## Os07g0483500 Os07g0483500 protein, Oryza sativa [Q8H2Q5]

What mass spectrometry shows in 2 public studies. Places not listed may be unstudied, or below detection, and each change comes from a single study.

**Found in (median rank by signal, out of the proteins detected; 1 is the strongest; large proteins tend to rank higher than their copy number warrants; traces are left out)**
* shoot (Oryza sativa with Rhizoctonia solani) | rank 1600 of 4300 (1 study)
* shoot | rank 1700 of 4300 (1 study)
* leaf | rank 3300 of 6200 (1 study)